## Acinetobacter baumannii cysE, serine O-acetyltransferase

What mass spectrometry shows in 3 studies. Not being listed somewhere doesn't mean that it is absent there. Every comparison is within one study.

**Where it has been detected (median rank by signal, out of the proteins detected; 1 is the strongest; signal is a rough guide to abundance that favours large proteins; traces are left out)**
  cultured cells	#870 of 1800 (2 studies, 790 to 950)

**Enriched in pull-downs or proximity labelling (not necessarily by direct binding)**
  1x MIC photoaffinity probe with UV vs DMSO control without probe [Acinetobacter baumannii ATCC 17978 cultures, streptavidin pull-downs after photoaffinity labelling]: 2.2x (n=4)
  1x MIC photoaffinity probe with UV vs the same probe without UV [Acinetobacter baumannii ATCC 17978 cultures, streptavidin pull-downs after photoaffinity labelling]: 2.7x (n=4)